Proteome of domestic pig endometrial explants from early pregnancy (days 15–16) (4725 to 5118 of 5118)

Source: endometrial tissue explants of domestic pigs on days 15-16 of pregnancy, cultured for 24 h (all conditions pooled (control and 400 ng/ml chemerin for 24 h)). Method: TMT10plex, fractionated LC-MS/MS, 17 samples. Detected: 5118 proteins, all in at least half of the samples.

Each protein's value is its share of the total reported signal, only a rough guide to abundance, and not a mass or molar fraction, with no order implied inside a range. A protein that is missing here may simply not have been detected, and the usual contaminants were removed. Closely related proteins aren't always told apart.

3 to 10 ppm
Uncharacterized protein (A0A286ZWB9)
Uncharacterized protein (AAMP)
Uncharacterized protein (ABLIM3)
MPN domain-containing protein (ABRAXAS2)
1-aminocyclopropane-1-carboxylate synthase-like protein 1 (ACCS)
Propionate--CoA ligase (ACSS3)
Disintegrin and metalloproteinase domain-containing protein 9 (ADAM9)
Adenylate cyclase type 4 (ADCY4)
Uncharacterized protein (ADCY9)
Uncharacterized protein (ADIRF)
Uncharacterized protein (AFTPH)
Uncharacterized protein (AGAP3)
AKT-interacting protein isoform 1 (AKTIP)
Arachidonate 5-lipoxygenase-activating protein (ALOX5AP)
AMP deaminase (AMPD3)
Uncharacterized protein (APBB2)
SEC7 domain-containing protein (ARFGEF2)
Rho-GAP domain-containing protein (ARHGAP31)
DH domain-containing protein (ARHGEF17)
Rho guanine nucleotide exchange factor 5 (ARHGEF5)
Phospholipid-transporting ATPase (ATP11C)
V-type proton ATPase subunit D (ATP6V1D)
BAR domain-containing protein (BIN2)
UBC core domain-containing protein (BIRC6)
RING-type domain-containing protein (BMI1)
Uncharacterized protein (BMS1)
CRAL-TRIO domain-containing protein (BNIP2)
Complement C1q subcomponent subunit A (C1QA)
Multiple myeloma tumor-associated protein 2 (C2H1orf35)
Protein CCSMST1 (C3H16orf91)
Chromosome 6 C1orf50 homolog (C6H1orf50)
Chromosome 7 C6orf132 homolog (C7H6orf132)
Chromosome 8 C4orf19 homolog (C8H4orf19)
Calmodulin-regulated spectrin-associated protein 3 isoform 2 (CAMSAP3)
Uncharacterized protein (CASKIN2)
Uncharacterized protein (CASP10)
Uncharacterized protein (CCDC149)
Coiled-coil domain-containing protein 153 (CCDC153)
Uncharacterized protein (CCDC80)
CCM2_C domain-containing protein (CCM2)
T-cell surface antigen CD2 (CD2)
Cyclin-dependent kinase 4 (CDK4)
CDKN2A-interacting protein isoform 1 (CDKN2AIP)
Uncharacterized protein (CEBPZ)
Uncharacterized protein (CEP128)
WW domain-containing protein (CEP164)
Centrosomal protein of 290 kDa isoform X2 (CEP290)
Nuclear encoded mitochondrial protein C21orf2 isoform 3 (CFAP410)
Creatine kinase U-type, mitochondrial (CKMT1)
CXADR-like membrane protein (CLMP)
Battenin (CLN3)
Procollagen galactosyltransferase 2 (COLGALT2)
2-methoxy-6-polyprenyl-1,4-benzoquinol methylase, mitochondrial (COQ5)
Uncharacterized protein (COX4I2)
Uncharacterized protein (COX7A2L)
LCCL domain-containing protein (CRISPLD2)
Protein-serine/threonine phosphatase (CTDSPL)
NADPH oxidase 2 (CYBB)
TRAF-type domain-containing protein (CYHR1)
DDHD domain-containing protein (DDHD1)
Tyrosine-protein kinase receptor (DDR1)
Uncharacterized protein (DDX51)
UDENN domain-containing protein (DENND1B)
UDENN domain-containing protein (DENND2A)
Suppression of tumorigenicity 5 protein (DENND2B)
UDENN domain-containing protein (DENND2D)
DMAP_binding domain-containing protein (DIP2A)
Disco-interacting protein 2 homolog A isoform X1 (DIP2C)
DNA methyltransferase 1-associated protein 1 (DMAP1)
Uncharacterized protein (DNAAF5)
J domain-containing protein (DNAJB9)
Uncharacterized protein (DNAJC1)
2-(3-amino-3-carboxypropyl)histidine synthase (DPH1)
ATP-binding domain-containing protein 4 (DPH6)
Protein kinase domain-containing protein (DSTYK)
Dual-specificity kinase (DYRK1A)
Uncharacterized protein (EHMT1)
Protein kinase domain-containing protein (EIF2AK3)
Non-specific serine/threonine protein kinase (EIF2AK4)
Uncharacterized protein (EMC4)
EMI domain-containing protein (EMILIN3)
Glutamyl aminopeptidase (ENPEP)
zf-C2H2_12 domain-containing protein (EPM2AIP1)
Epithelial-stromal interaction protein 1 isoform 2 (EPSTI1)
Uncharacterized protein (ERCC5)
Protein DGCR14 (ESS2)
ETS translocation variant 3 isoform X1 (ETV3)
Ena/VASP-like protein (EVL)
ApaG domain-containing protein (FBXO3)
F-box domain-containing protein (FBXO38)
DUF3730 domain-containing protein (FOCAD)
FXYD domain-containing ion transport regulator (FXYD6)
Uncharacterized protein (GEMIN4)
HTTM domain-containing protein (GGCX)
Alpha-galactosidase (GLA)
SAND domain-containing protein (GMEB1)
Dihydroxyacetone phosphate acyltransferase (GNPAT)
PlsC domain-containing protein (GPAT3)
Glycerophosphocholine phosphodiesterase GPCPD1 (GPCPD1)
Uncharacterized protein (GPKOW)
Neuronal membrane glycoprotein M6-b isoform 3 (GPM6B)
B-block_TFIIIC domain-containing protein (GTF3C1)
Intracellular hyaluronan-binding protein 4 (HABP4)
Histone deacetylase (HDAC4)
Histone deacetylase (HDAC7)
Uncharacterized protein (HOOK2)
Hermansky-Pudlak syndrome 3 protein homolog (HPS3)
Iron-sulfur cluster co-chaperone protein HscB, mitochondrial isoform 1 (HSCB)
NAD(P)-bd_dom domain-containing protein (HTATIP2)
Uncharacterized protein (IDO1)
Intraflagellar transport protein 46 homolog (IFT46)
Tyrosine-protein kinase receptor (IGF1R)
Interleukin-1 beta (IL1B)
Uncharacterized protein (IL6ST)
Beta-Casp domain-containing protein (INTS11)
Fe-S_biosyn domain-containing protein (ISCA2)
Uncharacterized protein (ISOC2)
Integrin alpha-9 (ITGA9)
Kinase (ITPKC)
JmjC domain-containing protein (JMJD1C)
KAT8 regulatory NSL complex subunit 1 isoform 2 (KANSL1)
Uncharacterized protein (KDELR2)
NHS like 3 (KIAA1522)
Uncharacterized protein (KIF21A)
BTB domain-containing protein (KLHL12)
SAM domain-containing protein (L3MBTL3)
Uncharacterized protein (LAMB3)
Lebercilin domain-containing protein (LCA5)
FAD-binding PCMH-type domain-containing protein (LDHD)
START domain-containing protein (LOC100621260)
Leucine-rich repeat and calponin homology domain-containing protein 3 isoform X7 (LRCH3)
Calponin-homology (CH) domain-containing protein (LRCH4)
Uncharacterized protein (LTBP3)
Uncharacterized protein (LYRM9)
BZIP domain-containing protein (MAFF)
Mediator of RNA polymerase II transcription subunit 21 (MED21)
Mediator complex subunit 24 (MED24)
Mediator complex subunit 30 (MED30)
E3 ubiquitin-protein ligase Midline-1 (MID1)
Uncharacterized protein (MIDEAS)
Uncharacterized protein (MINK1)
Uncharacterized protein (MISP3)
Protein ENL isoform X3 (MLLT1)
Uncharacterized protein (MPHOSPH8)
Uncharacterized protein (MRPL13)
39S ribosomal protein L15, mitochondrial (MRPL15)
Uncharacterized protein (MRPL40)
Uncharacterized protein (MTA3)
Tr-type G domain-containing protein (MTIF2)
Metastasis suppressor protein 1 isoform X11 (MTSS1)
Uncharacterized protein (MYL3)
NUDE_C domain-containing protein (NDE1)
Uncharacterized protein (NECTIN4)
Negative elongation factor D (NELFCD)
Sialidase-1 (NEU1)
Nuclear factor 1 (NFIX)
RNA-binding protein NOB1 (NOB1)
Uncharacterized protein (NTMT1)
UDP-sugar diphosphatase (NUDT14)
Uncharacterized protein (NVL)
Platelet-activating factor acetylhydrolase (PAFAH2)
Poly(A)-specific ribonuclease PARN (PARN)
PAT1 domain-containing protein (PATL1)
Uncharacterized protein (PCDH1)
Uncharacterized protein (PCDH12)
Olduvai domain-containing protein (PDE4DIP)
Protein-serine/threonine kinase (PDK1)
Phosphatase and actin regulator (PHACTR4)
Uncharacterized protein (PHC2)
Uncharacterized protein (PIBF1)
EF-hand domain-containing protein (PKD2)
Pyruvate kinase (PKLR)
Phospholipase (PLD2)
Phosphomevalonate kinase (PMVK)
Lactamase_B domain-containing protein (PNKD)
DNA-directed RNA polymerase III subunit RPC3 (POLR3C)
Uncharacterized protein (POM121C)
Serum paraoxonase/arylesterase 1 (PON1)
Phosphopantothenoylcysteine decarboxylase (PPCDC)
Peptidylprolyl isomerase domain and WD repeat-containing 1 (PPWD1)
Uncharacterized protein (PRPF39)
BAT2_N domain-containing protein (PRRC2B)
Uncharacterized protein (PSMG4)
Uncharacterized protein (PTAR1)
Uncharacterized protein (PTBP3)
Cyclooxygenase-1 (PTGS1)
Protein-tyrosine-phosphatase (PTPRJ)
PUM-HD domain-containing protein (PUM2)
Pyrroline-5-carboxylate reductase (PYCR2)
Uncharacterized protein (R3HDM1)
Uncharacterized protein (RAB11FIP1)
FIP-RBD domain-containing protein (RAB11FIP4)
Uncharacterized protein (RAB27B)
Ras association domain-containing protein 2 isoform X2 (RASSF2)
Ras-associating domain-containing protein (RASSF4)
Uncharacterized protein (RBSN)
Uncharacterized protein (RERG)
AAA domain-containing protein (RFC5)
RFX-type winged-helix domain-containing protein (RFX5)
RGS domain-containing protein (RGS10)
Uncharacterized protein (RHOC)
PL48 domain-containing protein (RIPOR1)
RBR-type E3 ubiquitin transferase (RNF14)
E3 ubiquitin-protein ligase RNF167 isoform X1 (RNF167)
E3 ubiquitin-protein ligase RING2 (RNF2)
Uncharacterized protein (RPL7)
Uncharacterized protein (RPP30)
Small ribosomal subunit protein eS26 (RPS26)
Non-specific serine/threonine protein kinase (RPS6KC1)
Uncharacterized protein (RRP1B)
Protein RUFY3 isoform 2 (RUFY3)
Retinoic acid receptor RXR-gamma (RXRG)
Store-operated calcium entry-associated regulatory factor (SARAF)
Seryl-tRNA synthetase (SARS2)
Uncharacterized protein (SBF1)
Uncharacterized protein (SBF2)
Protein strawberry notch homolog 1 isoform 1 (SBNO1)
Uncharacterized protein (SCAF1)
RING-type domain-containing protein (SCAF11)
Uncharacterized protein (SCAF8)
Aminotran_5 domain-containing protein (SCLY)
Uncharacterized protein (SDK1)
Uncharacterized protein (SETD1A)
SH3 domain-binding protein 5-like isoform X1 (SH3BP5L)
SH3 domain-containing protein (SH3D21)
Uncharacterized protein (SH3PXD2A)
Uncharacterized protein (SHROOM2)
Uncharacterized protein (SIPA1L2)
Deacetylase sirtuin-type domain-containing protein (SIRT6)
Major histocompatibility complex, class II, DM alpha (SLA-DMA)
Uncharacterized protein (SLC15A4)
Solute carrier family 2, facilitated glucose transporter member 1 (SLC2A1)
Zinc transporter ZIP10 isoform X1 (SLC39A10)
Uncharacterized protein (SLC43A3)
Electrogenic sodium bicarbonate cotransporter 1 (SLC4A4)
Uncharacterized protein (SLC7A7)
Na(+)/Ca(2+)-exchange protein 1 (SLC8A1)
PINc domain-containing protein (SMG6)
PX domain-containing protein (SNX16)
PKD domain-containing protein (SORCS2)
Sperm autoantigenic protein 17 (SPA17)
Uncharacterized protein (SPAG6)
DAGKc domain-containing protein (SPHK2)
Coiled-coil domain-containing protein 52 (SPICE1)
Protein kinase domain-containing protein (SRPK1)
Uncharacterized protein (STAB1)
STAGA complex 65 subunit gamma (SUPT7L)
Rho-GAP domain-containing protein (SYDE1)
Uncharacterized protein (SYF2)
Tyrosine-protein kinase SYK (SYK)
Transcriptional adapter (TADA2A)
Transcription initiation factor TFIID subunit 7 (TAF7)
Uncharacterized protein (TBC1D1)
Testis development-related protein 1 (TDRP1)
Uncharacterized protein (TENT4B)
Telomeric repeat-binding factor 2 (TERF2)
Transforming growth factor beta-3 proprotein (TGFB3)
Thrombospondin type-1 domain-containing protein 4 isoform 2 (THSD4)
Serine/threonine-protein kinase tousled-like 2 isoform A (TLK2)
Transmembrane protein 115 (TMEM115)
Transmembrane protein 199 (TMEM199)
Transmembrane protein 59 (TMEM59)
Ubiquitin-like domain-containing protein (TMUB1)
BAH domain-containing protein (TNRC18)
C3H1-type domain-containing protein (TOE1)
SEFIR domain-containing protein (TRAF3IP2)
Trafficking protein particle complex subunit 13 (TRAPPC13)
Uncharacterized protein (TRAPPC9)
Tripartite motif-containing protein 29 isoform X3 (TRIM29)
Uncharacterized protein (TRIM33)
Uncharacterized protein (TRPS1)
Rap-GAP domain-containing protein (TSC2)
TPR_REGION domain-containing protein (TTC31)
Protein tweety homolog (TTYH2)
Tumor suppressor candidate 3 isoform a (TUSC3)
Uncharacterized protein (TUT4)
E3 ubiquitin-protein ligase (UBR2)
Uncharacterized protein (UPF3B)
BHLH domain-containing protein (USF1)
Ubiquitin carboxyl-terminal hydrolase 16 (USP16)
USP domain-containing protein (USP35)
Uncharacterized protein (UTP25)
Sas10 domain-containing protein (UTP3)
Uncharacterized protein (VAMP7)
Uncharacterized protein (VGF)
Uncharacterized protein (WDFY1)
WD_REPEATS_REGION domain-containing protein (WDR3)
WD_REPEATS_REGION domain-containing protein (WDR36)
Putative Xaa-Pro aminopeptidase 3 isoform 1 (XPNPEP3)
Uncharacterized protein (XPO4)
Uncharacterized protein (YJU2)
Uncharacterized protein (ZBTB20)
AN1-type zinc finger protein 2B isoform X1 (ZFAND2B)
Zinc finger FYVE domain-containing protein 16 (ZFYVE16)
RING-type E3 ubiquitin transferase (ZNF598)

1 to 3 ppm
AB hydrolase-1 domain-containing protein (ABHD4)
Uncharacterized protein (ACAP3)
A-kinase anchor protein 10, mitochondrial (AKAP10)
Uncharacterized protein (AKT3)
Uncharacterized protein (ANKRD35)
Fibronectin type-III domain-containing protein (ATF7IP)
Cysteine protease (ATG4B)
Uncharacterized protein (BCL7B)
SKICH domain-containing protein (CALCOCO2)
Centrosomal protein of 120 kDa (CEP120)
Hexosyltransferase (CHPF2)
PH domain-containing protein (CNKSR1)
Protein phosphatase 1 regulatory subunit 14A (CPI17)
EF-hand domain-containing protein (CRACR2A)
ATP-dependent RNA helicase DDX54 (DDX54)
UDENN domain-containing protein (DENND1A)
DEP domain-containing protein (DEPDC5)
Delta(24)-sterol reductase (DHCR24)
RNA helicase (DHX36)
Uncharacterized protein (DNAI3)
Fcf2 domain-containing protein (DNTTIP2)
ETS domain-containing protein (ELF1)
Uncharacterized protein (EVA1B)
HRDC domain-containing protein (EXOSC10)
Uncharacterized protein (FAM171A2)
Uncharacterized protein (FAM193A)
Extracellular serine/threonine protein kinase FAM20C isoform X1 (FAM20C)
FAD synthase (FLAD1)
Fork-head domain-containing protein (FOXP4)
Uncharacterized protein (FRMD6)
Uncharacterized protein (HAUS7)
Uncharacterized protein (INTS5)
VWFA domain-containing protein (ITGA11)
[Histone H3]-trimethyl-L-lysine(9) demethylase (KDM4B)
Uncharacterized protein (KDM6A)
Tankyrase_bdg_C domain-containing protein (KIAA1671)
Protein KRI1 homolog (KRI1)
Uncharacterized protein (LTBP2)
PDZ domain-containing protein (MAGIX)
Mitochondrial antiviral-signaling protein isoform 1 (MAVS)
55 kDa erythrocyte membrane protein (MPP1)
39S ribosomal protein L43, mitochondrial isoform X2 (MRPL43)
28S ribosomal protein S10, mitochondrial (MRPS10)
NADH-ubiquinone oxidoreductase chain 4 (MT-ND4)
Uncharacterized protein (MTFR1L)
SH3 domain-containing protein (NCKIPSD)
NFRKB_winged domain-containing protein (NFRKB)
Uncharacterized protein (NGDN)
Thioredoxin domain-containing protein 6 isoform g (NME9)
Uncharacterized protein (NPHS2)
Nuclear protein 1 isoform b (NUPR1)
OGFr_N domain-containing protein (OGFRL1)
Uncharacterized protein (OSCP1)
Uncharacterized protein (PAPPA)
AAA domain-containing protein (PEX6)
Nuclear receptor subfamily 3 group C member 3 (PGR)
Pleckstrin homology domain interacting protein (PHIP)
Phosphoinositide phospholipase C (PLCD3)
PH domain-containing protein (PLEKHS1)
Pro-opiomelanocortin (POMC)
Platelet basic protein (PPBP)
PRP18 homolog (PRPF18)
Pre-mRNA-processing factor 40 homolog B isoform 1 (PRPF40B)
Uncharacterized protein (PWWP3A)
Rab-like protein 2A isoform X5 (RABL2B)
Uncharacterized protein (RAPGEF6)
Uncharacterized protein (RELL1)
Uncharacterized protein (RETREG2)
RHOB (RHOB)
Uncharacterized protein (SCRN1)
ULP_PROTEASE domain-containing protein (SENP1)
Uncharacterized protein (SKAP2)
PX domain-containing protein (SNX21)
Protein sprouty homolog 2 (SPRY2)
Uncharacterized protein (TCF25)
Tektin (TEKT2)
Trimethylguanosine synthase (TGS1)
18S rRNA aminocarboxypropyltransferase (TSR3)
Thioredoxin domain-containing protein (TXN2)
Uncharacterized protein (WWC2)
Zinc finger CCCH-type with G patch domain-containing protein (ZGPAT)
Uncharacterized protein (ZHX2)
Uncharacterized protein (ZMYM3)
RING-type domain-containing protein (ZNRF2)

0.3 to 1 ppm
Uncharacterized protein (ARHGAP30)
Cyclin-H (CCNH)
Protein FAM166B isoform 1 (FAM166B)
Tr-type G domain-containing protein (GFM2)
Inhibitor of growth protein (ING3)
Uncharacterized protein (IRAK3)
Sema domain-containing protein (PLXNA2)
Amino_oxidase domain-containing protein (PYROXD2)
Cationic amino acid transporter-1 (SLC7A1)
Protein TMED8 isoform b (TMED8)
Uncharacterized protein (ZFYVE19)
Zinc finger protein 592 isoform X1 (ZNF592)

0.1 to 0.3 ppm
Adenylate cyclase type 5 (ADCY5)
TPR_REGION domain-containing protein (IFT88)

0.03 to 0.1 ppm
Chromogranin-A (CHGA)